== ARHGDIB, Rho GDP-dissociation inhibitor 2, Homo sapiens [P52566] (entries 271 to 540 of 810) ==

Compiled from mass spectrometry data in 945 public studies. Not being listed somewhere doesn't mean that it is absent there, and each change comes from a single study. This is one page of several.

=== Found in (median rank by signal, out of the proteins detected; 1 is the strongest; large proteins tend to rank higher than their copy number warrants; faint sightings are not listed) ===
* bone marrow plasma cells [#700 of 4900 (2 studies, 130 to 1300)]
* distal colon [#400 of 1600 (1 study)]
* lymph [#160 of 250 (1 study)]
* epithelium overlying fibroblastic foci [#520 of 2500 (1 study)]
* ovarian tumor [#880 of 7300 (3 studies, 630 to 990)]
* melanoma tumor [#540 of 2700 (1 study)]
* DAOY cells [#790 of 5900 (2 studies, 720 to 870)]
* proximal colon [#410 of 1600 (1 study)]
* jejunal mucosa [#840 of 6400 (1 study)]
* HBEC3-KT cells [#720 of 4600 (1 study)]
* KGN cells [#680 of 4100 (1 study)]
* pancreatic stroma [#480 of 2000 (1 study)]
* glioblastoma tumor [#600 of 3100 (1 study)]
* synovial fluid [#220 of 400 (2 studies, 190 to 240)]
* bile duct [#570 of 2800 (2 studies, 270 to 880)]
* SK-N-BE(2) cells [#960 of 7600 (1 study)]
* skin [#590 of 2900 (13 studies, middle half 460 to 790)]
* endometrium [#700 of 4000 (1 study)]
* luminal progenitor cells [#870 of 5800 (1 study)]
* carotid atherosclerotic plaque [#630 of 3000 (2 studies, 450 to 810)]
* HT-1080 cells [#810 of 5000 (5 studies, 120 to 1600)]
* lymph node perfusate [#450 of 1500 (1 study)]
* breast cell lines [#570 of 2300 (1 study)]
* liver [#810 of 4700 (20 studies, middle half 730 to 880)]
* mitral valve [#650 of 3000 (1 study)]
* brain microvascular endothelial cells [#840 of 4900 (5 studies, 270 to 1000)]
* breast [#620 of 2600 (5 studies, 510 to 730)]
* pancreatic neuroendocrine neoplasm [#1000 of 7000 (1 study)]
* left atrium [#880 of 5300 (1 study)]
* cerebellar cortex [#480 of 1500 (1 study)]
* tumor [#970 of 6200 (1 study)]
* MDA-MB-231 cells [#800 of 4100 (34 studies, middle half 500 to 1200)]
* reticulocytes [#430 of 1200 (1 study)]
* oral squamous cell carcinoma [#840 of 4600 (1 study)]
* glomerulus [#510 of 1600 (6 studies, 340 to 950)]
* NP/inner annulus fibrosus [#400 of 990 (1 study)]
* vagina (microbial community with Homo sapiens) [#290 of 520 (1 study)]
* esophagus [#870 of 4600 (4 studies, 760 to 1400)]
* SK-BR-3 cells [#960 of 5600 (3 studies, 670 to 1500)]
* colorectal adenoma [#930 of 5200 (2 studies, 670 to 1200)]
* epidermal keratinocytes [#650 of 2600 (2 studies, 620 to 680)]
* MDA-MB-468 cells [#970 of 5600 (5 studies, 570 to 1100)]
* right atrium [#940 of 5200 (2 studies, 840 to 1000)]
* lung microvascular endothelial cells [#880 of 4600 (1 study)]
* teratoma [#760 of 3400 (1 study)]
* blood plasma [#330 of 640 (7 studies, 200 to 620)]
* mammary epithelial and breast cancer cell lines [#860 of 4300 (1 study)]
* WM-266-4 cells [#670 of 2500 (1 study)]
* cartilage chondrocytes [#760 of 3100 (1 study)]
* olfactory bulb [#750 of 3000 (2 studies, 320 to 1200)]
* intervertebral disc (Homo sapiens with Mycobacterium tuberculosis) [#510 of 1400 (1 study)]
* LX-2 cells [#1200 of 7300 (2 studies, 610 to 1800)]
* meninges [#730 of 2800 (2 studies, 500 to 970)]
* articular chondrocytes [#1200 of 7200 (1 study)]
* LM2 cells [#1200 of 7400 (1 study)]
* breast tumor [#800 of 3200 (9 studies, middle half 400 to 1100)]
* pancreatic tumor stroma [#620 of 1900 (1 study)]
* terminal ileum [#550 of 1500 (1 study)]
* brainstem [#900 of 4000 (1 study)]
* bronchial epithelial cells (Homo sapiens with Severe acute respiratory syndrome coronavirus 2) [#1000 of 5400 (1 study)]
* RERF-LC-KJ cells [#810 of 3300 (1 study)]
* amnion [#660 of 2100 (1 study)]
* dental plaque (microbial community with Homo sapiens) [#720 of 2500 (1 study)]
* Hs 766T cells [#710 of 2400 (2 studies, 650 to 770)]
* OKF6/TERT1 cells [#930 of 4100 (1 study)]
* keratinocytes [#960 of 4200 (5 studies, 790 to 1800)]
* HPDE cells [#750 of 2500 (1 study)]
* HaCaT cells [#850 of 3200 (8 studies, middle half 510 to 1100)]
* carotid artery [#690 of 2200 (1 study)]
* HPNE cells [#1100 of 4900 (1 study)]
* motor cortex [#830 of 3000 (1 study)]
* small airway [#770 of 2600 (1 study)]
* ovarian carcinoma [#1000 of 4400 (1 study)]
* cardiac fibroblasts [#860 of 3200 (2 studies, 800 to 910)]
* gingiva [#580 of 1400 (1 study)]
* kidney tubulointerstitium [#1300 of 6800 (1 study)]
* bile [#700 of 2000 (2 studies, 490 to 910)]
* high-grade glioma [#920 of 3500 (2 studies, 640 to 1200)]
* kidney [#860 of 3000 (7 studies, 440 to 1200)]
* macrophages [#960 of 3600 (2 studies, 100 to 1800)]
* T24 cells [#1200 of 5700 (3 studies, 1100 to 3500)]
* gastric tumor tissue [#620 of 1500 (1 study)]
* left atrial appendage [#760 of 2200 (1 study)]
* skin organoid epidermis [#1400 of 7100 (1 study)]
* vitreous humor [#390 of 560 (1 study)]
* prostate tumor orthograft (Homo sapiens with Mus musculus) [#900 of 3100 (1 study)]
* MFM223 and MDA-MB-231 cells [#1400 of 6900 (1 study)]
* bronchial epithelial cells (Homo sapiens with Severe acute respiratory syndrome-related coronavirus) [#1200 of 5400 (1 study)]
* heart left ventricle [#1200 of 5500 (3 studies, 420 to 1300)]
* Ewing sarcoma xenograft tumors (Homo sapiens with Mus musculus) [#1300 of 5600 (1 study)]
* jejunal enterocytes [#1300 of 6200 (1 study)]
* triple-negative breast cancer cells [#800 of 2300 (1 study)]
* left ventricle [#1200 of 5000 (5 studies, 900 to 2200)]
* glioblastoma [#1100 of 4300 (4 studies, 940 to 3100)]
* SK-HEP-1 cells [#1100 of 3600 (1 study)]
* A673 cells [#1400 of 5900 (2 studies, 450 to 2300)]
* PL45 cells [#890 of 2500 (1 study)]
* SK-N-SH cells (Homo sapiens with West Nile virus) [#1000 of 3200 (1 study)]
* ascending colon [#850 of 2300 (1 study)]
* testis [#1400 of 5700 (1 study)]
* inner annulus fibrosus [#570 of 970 (1 study)]
* SK-N-SH cells (Homo sapiens with Japanese encephalitis virus) [#1000 of 3200 (1 study)]
* H292 cells [#770 of 1700 (1 study)]
* OE33 cells [#1300 of 4600 (2 studies, 500 to 2100)]
* 1BR3-hTERT cells [#1600 of 7400 (1 study)]
* placenta [#760 of 1600 (3 studies, 640 to 780)]
* MDA-MB-415 cells [#1200 of 4000 (1 study)]
* SUIT-2 cells [#930 of 2300 (2 studies, 770 to 1100)]
* exocrine pancreas [#1500 of 5800 (2 studies, 1300 to 1700)]
* outer annulus fibrosus [#760 of 1500 (1 study)]
* SCaBER cells [#1400 of 5400 (1 study)]
* dorsolateral prefrontal cortex [#1000 of 2800 (1 study)]
* bone marrow reticulocytes [#820 of 1700 (1 study)]
* HGEK-16 gingival keratinocytes (Homo sapiens with Aggregatibacter aphrophilus) [#1100 of 3300 (1 study)]
* muscle-tendon tissue [#1100 of 3000 (1 study)]
* medulla oblongata [#1100 of 2900 (1 study)]
* HGEK-16 gingival keratinocytes (Homo sapiens with Aggregatibacter aphrophilus with Aggregatibacter actinomycetemcomitans) [#1100 of 3300 (1 study)]
* dental pulp [#580 of 870 (1 study)]
* colon goblet cells [#1600 of 6800 (1 study)]
* CFPAC-1 cells [#940 of 2200 (2 studies, 870 to 1000)]
* K562 cells [#1600 of 6100 (21 studies, middle half 890 to 1900)]
* intervertebral disc [#750 of 1400 (1 study)]
* prefrontal cortex [#1400 of 5100 (2 studies, 900 to 2000)]
* osteosarcoma cells [#1700 of 7100 (1 study)]
* lung airway cells [#780 of 1500 (1 study)]
* urothelial tumor cells [#1200 of 3700 (1 study)]
* BT-474 cells [#1600 of 5800 (4 studies, 1500 to 3500)]
* BEAS-2B cells [#1400 of 4400 (2 studies, 480 to 2200)]
* pancreatic tumor epithelium [#1200 of 3200 (1 study)]
* interventricular septum [#1500 of 5400 (1 study)]
* SCC13 cells [#1400 of 4400 (1 study)]
* right atrial appendage [#1300 of 3900 (1 study)]
* organotypic epidermis [#1700 of 6700 (1 study)]
* exocrine pancreas parenchyma [#1000 of 2500 (1 study)]
* Ewing sarcoma cells [#1800 of 7300 (1 study)]
* NCI-H1975 cells [#1200 of 3000 (1 study)]
* OECM-1 cells [#1700 of 6700 (1 study)]
* bronchial epithelial cells [#1400 of 4600 (2 studies, 1100 to 1800)]
* nasal epithelium ALI culture (Homo sapiens with Severe acute respiratory syndrome coronavirus 2) [#1400 of 4300 (1 study)]
* urothelial tumoroids [#1300 of 3800 (1 study)]
* premotor cortex [#1300 of 3700 (1 study)]
* epiretinal membrane [#740 of 1200 (1 study)]
* skin tumor [#1300 of 3500 (2 studies, 170 to 2400)]
* MCF10A cells [#1600 of 5600 (9 studies, middle half 1400 to 1700)]
* hippocampus [#1400 of 4100 (4 studies, 1100 to 2400)]
* olfactory neuroepithelial cells [#1200 of 2900 (1 study)]
* HGEK-16 gingival keratinocytes (Homo sapiens with Aggregatibacter actinomycetemcomitans) [#1300 of 3300 (1 study)]
* nasal epithelium ALI culture [#1400 of 4300 (1 study)]
* placental villi (Homo sapiens with Zika virus) [#1300 of 3200 (1 study)]
* urine [#1100 of 2300 (3 studies, 320 to 1400)]
* SK-N-SH cells [#1300 of 3300 (1 study)]
* placental villi [#1300 of 3200 (1 study)]
* HT-29 cells [#2000 of 8000 (4 studies, 1900 to 3100)]
* A431 cells [#1800 of 6200 (4 studies, 1100 to 2700)]
* decidua [#990 of 1900 (1 study)]
* aqueous humor [#890 of 1500 (2 studies, 750 to 1000)]
* cerebral cortex [#1700 of 5500 (4 studies, 1100 to 2000)]
* skeletal muscle [#1200 of 2800 (10 studies, middle half 1100 to 2000)]
* embryoid bodies [#2200 of 8900 (1 study)]
* pancreas [#1500 of 4400 (4 studies, 1500 to 2200)]
* white matter [#1400 of 3600 (3 studies, 1100 to 2900)]
* kidney cortex [#1300 of 3100 (3 studies, 380 to 1600)]
* N/TERT keratinocytes [#1600 of 4700 (1 study)]
* heart [#1300 of 3100 (4 studies, 930 to 1500)]
* GP2d cells [#2000 of 6700 (1 study)]
* duodenum [#930 of 1500 (1 study)]
* Capan-2 cells [#1200 of 2400 (3 studies, 550 to 1300)]
* Purkinje cells [#1400 of 3400 (1 study)]
* HGEK-16 gingival keratinocytes [#1400 of 3100 (1 study)]
* amniotic fluid [#1000 of 1700 (2 studies, 1000 to 1100)]
* cultured breast cell line [#2100 of 6900 (1 study)]
* PC-3 cells [#2200 of 7600 (3 studies, 1500 to 4700)]
* skeletal muscle fibers [#1200 of 2200 (3 studies, 720 to 1400)]
* BLM cells [#2200 of 7700 (1 study)]
* myocardium [#1400 of 2800 (1 study)]
* pancreatic stellate cells [#1700 of 4200 (1 study)]
* occipital cortex [#1600 of 3800 (1 study)]
* SNU-C5 cells (Homo sapiens with Escherichia coli) [#2500 of 9100 (1 study)]
* brain [#1900 of 5100 (3 studies, 1700 to 3800)]
* intestinal organoid monolayers (Homo sapiens with microbial community) [#2100 of 6300 (1 study)]
* SNU-C5 cells [#2400 of 8000 (1 study)]
* NCI-H292 cells [#1200 of 2000 (1 study)]
* KYSE-270 cells [#2500 of 8300 (1 study)]
* parietal cortex [#1700 of 3700 (1 study)]
* oral squamous cell carcinoma tissue [#1200 of 1700 (1 study)]
* frontal cortex [#2000 of 5300 (2 studies, 1300 to 2800)]
* esophageal epithelium [#1400 of 2500 (1 study)]
* medulloblastoma [#2500 of 7700 (2 studies, 1400 to 3600)]
* NCI-H1650 cells [#1700 of 3300 (1 study)]
* 143B cells [#1900 of 4500 (1 study)]
* pancreatic islets [#2000 of 4700 (3 studies, 1300 to 2000)]
* soleus muscle [#2000 of 4700 (2 studies, 940 to 3000)]
* craniopharyngioma [#2100 of 5300 (1 study)]
* cerebellum [#1800 of 3800 (3 studies, 1000 to 2700)]
* coronary artery smooth muscle cells [#1800 of 3600 (2 studies, 1700 to 1800)]
* liver spheroids [#2300 of 5900 (1 study)]
* dermal microvascular endothelial cells [#2500 of 6700 (2 studies, 380 to 4600)]
* Merkel cell carcinoma xenograft tumor (Homo sapiens with Mus musculus) [#3200 of 11000 (1 study)]
* iris [#1600 of 2800 (1 study)]
* 1321N1 cells [#3200 of 11000 (1 study)]
* MCF-7 cells [#2700 of 7700 (4 studies, 1100 to 3900)]
* cancer cell lines [#2500 of 6600 (1 study)]
* temporal lobe [#1900 of 3800 (1 study)]
* K029A cells [#2500 of 6300 (1 study)]
* epidermis of skin equivalent [#1900 of 3700 (1 study)]
* occipital artery [#2100 of 4200 (1 study)]
* RT-112 cells [#1600 of 2600 (1 study)]
* cultured cancer cells [#2900 of 8300 (1 study)]
* Calu-3 cells (Homo sapiens with Severe acute respiratory syndrome coronavirus 2) [#2800 of 7400 (4 studies, 2600 to 3400)]
* HMC3 cells [#2900 of 8200 (1 study)]
* pericytes (Homo sapiens with Severe acute respiratory syndrome coronavirus 2) [#2600 of 6500 (1 study)]
* SH-SY5Y cells [#3200 of 9400 (3 studies, 150 to 5200)]
* choroid plexus organoids [#2600 of 6300 (1 study)]
* HCC1937 cells [#2100 of 4100 (1 study)]
* pericytes [#2700 of 6500 (1 study)]
* hepatocytes [#2100 of 3900 (2 studies, 1500 to 2700)]
* T47D cells [#2400 of 5200 (4 studies, 1800 to 2900)]
* pancreatic ductal adenocarcinoma xenograft (Homo sapiens with Mus musculus) [#1800 of 2800 (1 study)]
* OVCAR-8 cells [#2700 of 6600 (1 study)]
* OCI-Ly1 cells [#3000 of 7900 (1 study)]
* primary hepatocytes [#2500 of 5400 (2 studies, 1700 to 3200)]
* CuFi-5 cells [#2100 of 3700 (1 study)]
* kidney tubular epithelial cells [#3300 of 9200 (1 study)]
* pericytes (Homo sapiens with Human immunodeficiency virus 1 with Severe acute respiratory syndrome coronavirus 2) [#2700 of 6500 (1 study)]
* hepatocyte spheroids [#1900 of 3200 (1 study)]
* SUM159PT cells [#2700 of 6000 (4 studies, 2100 to 3200)]
* A375 cells [#3200 of 8000 (3 studies, 3200 to 3600)]
* hippocampal graft (Homo sapiens with Mus musculus) [#3200 of 7600 (1 study)]
* HFFF2 cells [#3000 of 6700 (1 study)]
* hepatic stellate cells [#3000 of 6400 (1 study)]
* CA1 region of hippocampus [#2700 of 5300 (1 study)]
* TT cells [#3300 of 8100 (1 study)]
* cortical organoids [#2900 of 6100 (1 study)]
* iPSC-derived astrocytes [#3100 of 6900 (2 studies, 2800 to 3500)]
* Caco-2 cells [#3300 of 7400 (1 study)]
* substantia nigra [#2700 of 5000 (2 studies, 2200 to 3200)]
* LS174T cells [#2300 of 3500 (1 study)]
* HUVEC-CS cells [#3000 of 5900 (1 study)]
* granulosa cells [#3000 of 5700 (1 study)]
* Caco-2 cells (Homo sapiens with Severe acute respiratory syndrome coronavirus 2) [#3400 of 7400 (1 study)]
* ovary [#2400 of 3600 (2 studies, 1500 to 3300)]
* medulloblastoma tumor [#3600 of 8300 (1 study)]
* Calu-3 cells [#3500 of 7400 (2 studies, 2800 to 4100)]
* AC16 cells (Homo sapiens with Severe acute respiratory syndrome coronavirus 2) [#2700 of 4400 (1 study)]
* kidney tubules [#2900 of 5000 (1 study)]
* SNU-423 cells [#3400 of 6600 (1 study)]
* hTERT RPE-1 cells [#3500 of 7100 (1 study)]
* valve interstitial cells [#3600 of 7600 (1 study)]
* IMR-90 cells [#3600 of 7500 (1 study)]
* DKFZ-BT66 cells [#3200 of 5700 (1 study)]
* skin fibroblasts [#2900 of 4500 (1 study)]
* mesenchymal stem cells [#3600 of 6900 (2 studies, 3500 to 3600)]
* WM239A cells [#3700 of 7200 (1 study)]
* entorhinal cortex [#3000 of 4800 (1 study)]
* HK-2 cells (Homo sapiens with Severe acute respiratory syndrome coronavirus 2) [#2900 of 4300 (1 study)]
* cervical squamous cell carcinoma cells [#3500 of 6300 (1 study)]
* anterior lens capsule [#3300 of 5500 (1 study)]
* foreskin fibroblasts [#4200 of 8800 (1 study)]
* gastric cancer cell lines [#3900 of 7500 (1 study)]
* mesangial cells [#3700 of 6800 (1 study)]
* transplanted colon organoids [#3100 of 4700 (1 study)]
* perirhinal cortex [#3200 of 4900 (1 study)]
* BT-549 cells [#3600 of 6100 (2 studies, 2200 to 5000)]
* iPSC-derived cardiomyocytes [#3700 of 6500 (1 study)]
* HPAF-II cells [#3300 of 4900 (1 study)]
* PNT1A cells [#3400 of 5300 (1 study)]
* cardiac organoids [#3800 of 6600 (1 study)]
* LS180 cells [#4900 of 11000 (1 study)]
* cholangiocytes [#4100 of 7500 (1 study)]
* colorectal cancer organoids [#3900 of 6400 (1 study)]